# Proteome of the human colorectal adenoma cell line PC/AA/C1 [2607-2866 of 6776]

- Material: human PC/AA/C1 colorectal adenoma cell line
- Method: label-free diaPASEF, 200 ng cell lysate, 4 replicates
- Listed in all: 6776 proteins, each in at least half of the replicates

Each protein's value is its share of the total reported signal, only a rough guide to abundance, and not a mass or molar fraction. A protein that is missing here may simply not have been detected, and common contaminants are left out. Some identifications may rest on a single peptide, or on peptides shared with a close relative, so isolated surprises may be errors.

HDAC1 (Histone deacetylase 1): 41 ppm; PCYT2 (Ethanolamine-phosphate cytidylyltransferase): 41 ppm; SORBS1 (Sorbin and SH3 domain-containing protein 1): 41 ppm; SHROOM2 (Protein Shroom2): 41 ppm; NT5C3A (Cytosolic 5'-nucleotidase 3A): 41 ppm; GGT7 (Glutathione hydrolase 7): 41 ppm; WBP2 (WW domain-binding protein 2): 41 ppm; BCL2L12 (Bcl-2-like protein 12): 41 ppm; WFS1 (Wolframin): 41 ppm; CDKN1A (Cyclin-dependent kinase inhibitor 1): 41 ppm; NAP1L5 (Nucleosome assembly protein 1-like 5): 40 ppm; CCDC86 (Coiled-coil domain-containing protein 86): 40 ppm; PICALM (Phosphatidylinositol-binding clathrin assembly protein): 40 ppm; NUP43 (Nucleoporin Nup43): 40 ppm; GTF2E1 (General transcription factor IIE subunit 1): 40 ppm; HERPUD2 (Homocysteine-responsive endoplasmic reticulum-resident ubiquitin-like domain member 2 protein): 40 ppm; DTD1 (D-aminoacyl-tRNA deacylase 1): 40 ppm.
DAP3 (Small ribosomal subunit protein mS29): 40 ppm; RAB20 (Ras-related protein Rab-20): 40 ppm; EIF2S1 (Eukaryotic translation initiation factor 2 subunit 1): 40 ppm; TRAPPC12 (Trafficking protein particle complex subunit 12): 40 ppm; UGP2 (UTP--glucose-1-phosphate uridylyltransferase): 40 ppm; CCDC32 (Coiled-coil domain-containing protein 32): 40 ppm; COPB2 (Coatomer subunit beta'): 40 ppm; NARS1 (Asparagine--tRNA ligase, cytoplasmic): 40 ppm; ABCC1 (Multidrug resistance-associated protein 1): 40 ppm; BLMH (Bleomycin hydrolase): 40 ppm; CHMP7 (Charged multivesicular body protein 7): 40 ppm; YTHDF1 (YTH domain-containing family protein 1): 40 ppm; ME1 (NADP-dependent malic enzyme): 40 ppm; ATP6V0A1 (V-type proton ATPase 116 kDa subunit a 1): 40 ppm; PSTPIP2 (Proline-serine-threonine phosphatase-interacting protein 2): 40 ppm; CDKN1C (Cyclin-dependent kinase inhibitor 1C): 40 ppm; PUM2 (Pumilio homolog 2): 40 ppm.
C11orf98 (Uncharacterized protein C11orf98): 40 ppm; AHSA1 (Activator of 90 kDa heat shock protein ATPase homolog 1): 40 ppm; IFT22 (Intraflagellar transport protein 22 homolog): 40 ppm; MIPEP (Mitochondrial intermediate peptidase): 40 ppm; APLF (Aprataxin and PNK-like factor): 40 ppm; LIMD1 (LIM domain-containing protein 1): 40 ppm; TMED10 (Transmembrane emp24 domain-containing protein 10): 40 ppm; CRYBG1 (Beta/gamma crystallin domain-containing protein 1): 40 ppm; ATRX (Transcriptional regulator ATRX): 40 ppm; SPG11 (Spatacsin): 40 ppm; CLU (Clusterin): 40 ppm; TRIM25 (E3 ubiquitin/ISG15 ligase TRIM25): 39 ppm; WDR17 (WD repeat-containing protein 17): 39 ppm, seen in 3 of 4; TUBG1 (Tubulin gamma-1 chain): 39 ppm; XPNPEP3 (Xaa-Pro aminopeptidase 3): 39 ppm; GNAI2 (Guanine nucleotide-binding protein G(i) subunit alpha-2): 39 ppm; CPT2 (Carnitine O-palmitoyltransferase 2, mitochondrial): 39 ppm.
RSU1 (Ras suppressor protein 1): 39 ppm; NQO2 (Ribosyldihydronicotinamide dehydrogenase [quinone]): 39 ppm; SMAP2 (Stromal membrane-associated protein 2): 39 ppm; STARD10 (START domain-containing protein 10): 39 ppm; GYG1 (Glycogenin-1): 39 ppm; FOXJ3 (Forkhead box protein J3): 39 ppm; SPRY1 (Protein sprouty homolog 1): 39 ppm; CARS1 (Cysteine--tRNA ligase, cytoplasmic): 39 ppm; STXBP2 (Syntaxin-binding protein 2): 39 ppm; NSUN2 (RNA cytosine C(5)-methyltransferase NSUN2): 39 ppm; HSD3B1 (3 beta-hydroxysteroid dehydrogenase/Delta 5-->4-isomerase type 1): 39 ppm; OXA1L (Mitochondrial inner membrane protein OXA1L): 39 ppm; SLTM (SAFB-like transcription modulator): 39 ppm; PRR9 (Proline-rich protein 9): 39 ppm; RNPS1 (RNA-binding protein with serine-rich domain 1): 39 ppm; SNRNP40 (U5 small nuclear ribonucleoprotein 40 kDa protein): 39 ppm; ATP2A2 (Sarcoplasmic/endoplasmic reticulum calcium ATPase 2): 39 ppm.
MAT2A (S-adenosylmethionine synthase isoform type-2): 39 ppm; MEGF9 (Multiple epidermal growth factor-like domains protein 9): 39 ppm; RBM26 (RNA-binding protein 26): 39 ppm; RHOG (Rho-related GTP-binding protein RhoG): 39 ppm; NHLRC3 (NHL repeat-containing protein 3): 39 ppm; SCO2 (Protein SCO2 homolog, mitochondrial): 39 ppm; STRAP (Serine-threonine kinase receptor-associated protein): 39 ppm; ATP2B1 (Plasma membrane calcium-transporting ATPase 1): 39 ppm; CHLSN (Protein cholesin): 39 ppm; C19orf12 (Protein C19orf12): 38 ppm; RTF1 (RNA polymerase-associated protein RTF1 homolog): 38 ppm; CKS1B (Cyclin-dependent kinases regulatory subunit 1): 38 ppm; CSDE1 (Cold shock domain-containing protein E1): 38 ppm; LLGL2 (LLGL scribble cell polarity complex component 2): 38 ppm; E2F3 (Transcription factor E2F3): 38 ppm; ALG2 (Alpha-1,3/1,6-mannosyltransferase ALG2): 38 ppm; BCL2L2 (Bcl-2-like protein 2): 38 ppm.
OPTN (Optineurin): 38 ppm; PRKDC (DNA-dependent protein kinase catalytic subunit): 38 ppm; STS (Steryl-sulfatase): 38 ppm; MRM3 (rRNA methyltransferase 3, mitochondrial): 38 ppm; HAUS1 (HAUS augmin-like complex subunit 1): 38 ppm; HSPG2 (Basement membrane-specific heparan sulfate proteoglycan core protein): 38 ppm; ARL3 (ADP-ribosylation factor-like protein 3): 38 ppm; RPS23 (Small ribosomal subunit protein uS12): 38 ppm; ADH5 (Alcohol dehydrogenase class-3): 38 ppm; CDC123 (Translation initiation factor eIF2 assembly protein): 38 ppm; TNFRSF12A (Tumor necrosis factor receptor superfamily member 12A): 38 ppm; SCAMP4 (Secretory carrier-associated membrane protein 4): 38 ppm; PSMB4 (Proteasome subunit beta type-4): 38 ppm; DHCR7 (7-dehydrocholesterol reductase): 38 ppm; MPHOSPH10 (U3 small nucleolar ribonucleoprotein protein MPP10): 38 ppm; PURA (Transcriptional activator protein Pur-alpha): 38 ppm; SPINK1 (Serine protease inhibitor Kazal-type 1): 38 ppm.
DNM2 (Dynamin-2): 38 ppm; PLEKHF1 (Pleckstrin homology domain-containing family F member 1): 38 ppm; PRRC2A (Protein PRRC2A): 38 ppm; SURF6 (Surfeit locus protein 6): 38 ppm; GCDH (Glutaryl-CoA dehydrogenase, mitochondrial): 38 ppm; PGCKA1 (PDCD10 and GCKIII kinases-associated protein 1): 38 ppm; TECR (Very-long-chain enoyl-CoA reductase): 38 ppm; ESS2 (Splicing factor ESS-2 homolog): 38 ppm; PTGES2 (Prostaglandin E synthase 2): 38 ppm; CNP (2',3'-cyclic-nucleotide 3'-phosphodiesterase): 37 ppm; POP1 (Ribonucleases P/MRP protein subunit POP1): 37 ppm; GLUL (Glutamine synthetase): 37 ppm; ACLY (ATP-citrate synthase): 37 ppm; RSRC2 (Arginine/serine-rich coiled-coil protein 2): 37 ppm; HEPH (Hephaestin): 37 ppm; DPM1 (Dolichol-phosphate mannosyltransferase subunit 1): 37 ppm; CNOT2 (CCR4-NOT transcription complex subunit 2): 37 ppm.
PUS1 (Pseudouridylate synthase 1 homolog): 37 ppm; CUEDC1 (CUE domain-containing protein 1): 37 ppm; CAPZA2 (F-actin-capping protein subunit alpha-2): 37 ppm; MRPL24 (Large ribosomal subunit protein uL24m): 37 ppm; FAM174A (Membrane protein FAM174A): 37 ppm; DDX42 (ATP-dependent RNA helicase DDX42): 37 ppm; PRAP1 (Proline-rich acidic protein 1): 37 ppm; C1orf226 (Uncharacterized protein C1orf226): 37 ppm; FAM3A (Protein FAM3A): 37 ppm; TNC (Tenascin): 37 ppm; UROD (Uroporphyrinogen decarboxylase): 37 ppm; RYR2 (Ryanodine receptor 2): 37 ppm; CRACR2B (EF-hand calcium-binding domain-containing protein 4A): 37 ppm; GALNT5 (Polypeptide N-acetylgalactosaminyltransferase 5): 37 ppm; GNL3 (Guanine nucleotide-binding protein-like 3): 37 ppm; ATP6V1E1 (V-type proton ATPase subunit E 1): 37 ppm; CTDP1 (RNA polymerase II subunit A C-terminal domain phosphatase): 37 ppm.
FARP2 (FERM, ARH/RhoGEF and pleckstrin domain protein 2): 37 ppm; COQ4 (Ubiquinone biosynthesis protein COQ4 homolog, mitochondrial): 37 ppm; HOMER3 (Homer protein homolog 3): 37 ppm; ABCF1 (ATP-binding cassette sub-family F member 1): 37 ppm; CNOT9 (CCR4-NOT transcription complex subunit 9): 37 ppm; CUEDC2 (CUE domain-containing protein 2): 37 ppm; BROX (BRO1 domain-containing protein BROX): 37 ppm; HARS1 (Histidine--tRNA ligase, cytoplasmic): 37 ppm; RBFOX2 (RNA binding protein fox-1 homolog 2): 37 ppm; BANP (Protein BANP): 37 ppm; OBI1 (ORC ubiquitin ligase 1): 37 ppm; EPHB2 (Ephrin type-B receptor 2): 37 ppm; COQ5 (2-methoxy-6-polyprenyl-1,4-benzoquinol methylase, mitochondrial): 37 ppm; TCF7L2 (Transcription factor 7-like 2): 37 ppm; CCDC117 (Coiled-coil domain-containing protein 117): 37 ppm; ARID1B (AT-rich interactive domain-containing protein 1B): 37 ppm; ADSS2 (Adenylosuccinate synthetase isozyme 2): 37 ppm.
CDPF1 (Cysteine-rich DPF motif domain-containing protein 1): 36 ppm; ERGIC1 (Endoplasmic reticulum-Golgi intermediate compartment protein 1): 36 ppm; AARS1 (Alanine--tRNA ligase, cytoplasmic): 36 ppm; GART (Trifunctional purine biosynthetic protein adenosine-3): 36 ppm; MAN2A2 (Alpha-mannosidase 2x): 36 ppm; RFC2 (Replication factor C subunit 2): 36 ppm; MRPS25 (Small ribosomal subunit protein mS25): 36 ppm; GMPS (GMP synthase [glutamine-hydrolyzing]): 36 ppm; H2AC4/H2AC25/H2AC6 (Histone H2A type 1-B/E): 36 ppm; KAT8 (Histone acetyltransferase KAT8): 36 ppm; RPN2 (Dolichyl-diphosphooligosaccharide--protein glycosyltransferase subunit 2): 36 ppm; CDKN2B (Cyclin-dependent kinase 4 inhibitor B): 36 ppm; GOSR2 (Golgi SNAP receptor complex member 2): 36 ppm; RAVER1 (Ribonucleoprotein PTB-binding 1): 36 ppm; ACADS (Short-chain specific acyl-CoA dehydrogenase, mitochondrial): 36 ppm; NUMB (Protein numb homolog): 36 ppm; S100A8 (Protein S100-A8): 36 ppm.
LRRC47 (Leucine-rich repeat-containing protein 47): 36 ppm; ERVK3-1 (Endogenous retrovirus group K3 member 1): 36 ppm; SLC4A2 (Anion exchange protein 2): 36 ppm; ALDH3A1 (Aldehyde dehydrogenase, dimeric NADP-preferring): 36 ppm; MRPL55 (Large ribosomal subunit protein mL55): 36 ppm; EDC3 (Enhancer of mRNA-decapping protein 3): 36 ppm; AP1AR (AP-1 complex-associated regulatory protein): 36 ppm; RBMS1 (RNA-binding motif, single-stranded-interacting protein 1): 36 ppm; MYO6 (Unconventional myosin-VI): 36 ppm; NUDT8 (Mitochondrial coenzyme A diphosphatase NUDT8): 36 ppm; LARS1 (Leucine--tRNA ligase, cytoplasmic): 36 ppm; EIF4G2 (Eukaryotic translation initiation factor 4 gamma 2): 36 ppm; HDDC3 (Guanosine-3',5'-bis(diphosphate) 3'-pyrophosphohydrolase MESH1): 36 ppm; LBR (Delta(14)-sterol reductase LBR): 36 ppm; NCOR2 (Nuclear receptor corepressor 2): 36 ppm; NDUFS2 (NADH dehydrogenase [ubiquinone] iron-sulfur protein 2, mitochondrial): 36 ppm; NUP214 (Nuclear pore complex protein Nup214): 36 ppm.
ANKRD20A12P (Putative ankyrin repeat domain-containing protein 20A12 pseudogene): 36 ppm; AKT1 (RAC-alpha serine/threonine-protein kinase): 36 ppm; MAPK1 (Mitogen-activated protein kinase 1): 36 ppm; RREB1 (Ras-responsive element-binding protein 1): 36 ppm; AGPAT2 (1-acyl-sn-glycerol-3-phosphate acyltransferase beta): 36 ppm; POGLUT3 (Protein O-glucosyltransferase 3): 36 ppm; GTF2B (Transcription initiation factor IIB): 36 ppm; UNC119B (Protein unc-119 homolog B): 35 ppm; CLUH (Clustered mitochondria protein homolog): 35 ppm; RBM7 (RNA-binding protein 7): 35 ppm; CYFIP1 (Cytoplasmic FMR1-interacting protein 1): 35 ppm; ZNF593 (Zinc finger protein 593): 35 ppm; PYGB (Glycogen phosphorylase, brain form): 35 ppm; KIAA1671 (Uncharacterized protein KIAA1671): 35 ppm; ACTL6A (Actin-like protein 6A): 35 ppm; ARL2 (ADP-ribosylation factor-like protein 2): 35 ppm; MRPL47 (Large ribosomal subunit protein uL29m): 35 ppm.
MRPL14 (Large ribosomal subunit protein uL14m): 35 ppm; CANT1 (Soluble calcium-activated nucleotidase 1): 35 ppm; DKC1 (H/ACA ribonucleoprotein complex subunit DKC1): 35 ppm; ASNS (Asparagine synthetase [glutamine-hydrolyzing]): 35 ppm; MFSD6 (Major facilitator superfamily domain-containing protein 6): 35 ppm; TMX3 (Protein disulfide-isomerase TMX3): 35 ppm; COPS2 (COP9 signalosome complex subunit 2): 35 ppm; PLEKHG3 (Pleckstrin homology domain-containing family G member 3): 35 ppm; ZHX3 (Zinc fingers and homeoboxes protein 3): 35 ppm; LRCH4 (Leucine-rich repeat and calponin homology domain-containing protein 4): 35 ppm; KIF5B (Kinesin-1 heavy chain): 35 ppm; TUBB6 (Tubulin beta-6 chain): 35 ppm; HILPDA (Hypoxia-inducible lipid droplet-associated protein): 35 ppm; GINS2 (DNA replication complex GINS protein PSF2): 35 ppm; P3H1 (Prolyl 3-hydroxylase 1): 35 ppm; SEC63 (Translocation protein SEC63 homolog): 35 ppm; CNN3 (Calponin-3): 35 ppm.
HDLBP (Vigilin): 35 ppm; TNPO1 (Transportin-1): 35 ppm; PPP2R2A (Serine/threonine-protein phosphatase 2A 55 kDa regulatory subunit B alpha isoform): 35 ppm; BDH1 (D-beta-hydroxybutyrate dehydrogenase, mitochondrial): 35 ppm; SLC25A20 (Mitochondrial carnitine/acylcarnitine carrier protein): 35 ppm; ADAM17 (Disintegrin and metalloproteinase domain-containing protein 17): 35 ppm; PGP (Glycerol-3-phosphate phosphatase): 35 ppm; VPS29 (Vacuolar protein sorting-associated protein 29): 35 ppm; SHC1 (SHC-transforming protein 1): 34 ppm; MOCS2 (Molybdopterin synthase sulfur carrier subunit): 34 ppm; SMS (Spermine synthase): 34 ppm; NUP93 (Nuclear pore complex protein Nup93): 34 ppm; SLC4A7 (Sodium bicarbonate cotransporter 3): 34 ppm; SLC1A4 (Neutral amino acid transporter A): 34 ppm; ENTR1 (Endosome-associated-trafficking regulator 1): 34 ppm; DNAJC7 (DnaJ homolog subfamily C member 7): 34 ppm; PEX11B (Peroxisomal membrane protein 11B): 34 ppm.
XPNPEP1 (Xaa-Pro aminopeptidase 1): 34 ppm; PTCD3 (Small ribosomal subunit protein mS39): 34 ppm; RPL18A (Large ribosomal subunit protein eL20): 34 ppm; LAMB2 (Laminin subunit beta-2): 34 ppm; LRRC57 (Leucine-rich repeat-containing protein 57): 34 ppm; PCSK5 (Proprotein convertase subtilisin/kexin type 5): 34 ppm; CCDC28A (Coiled-coil domain-containing protein 28A): 34 ppm; SUMF1 (Formylglycine-generating enzyme): 34 ppm; MIS12 (Protein MIS12 homolog): 34 ppm; SFT2D2 (Vesicle transport protein SFT2B): 34 ppm; QDPR (Dihydropteridine reductase): 34 ppm; MRPS34 (Small ribosomal subunit protein mS34): 34 ppm; MFF (Mitochondrial fission factor): 34 ppm; CLDND1 (Claudin domain-containing protein 1): 34 ppm; CNOT3 (CCR4-NOT transcription complex subunit 3): 34 ppm; OSTC (Oligosaccharyltransferase complex subunit OSTC): 34 ppm; LUC7L3 (Luc7-like protein 3): 34 ppm.
SERF2 (Small EDRK-rich factor 2): 34 ppm; ZBTB7A (Zinc finger and BTB domain-containing protein 7A): 34 ppm; AIF1L (Allograft inflammatory factor 1-like): 34 ppm; HPSE (Heparanase): 34 ppm; EDAR (Tumor necrosis factor receptor superfamily member EDAR): 34 ppm.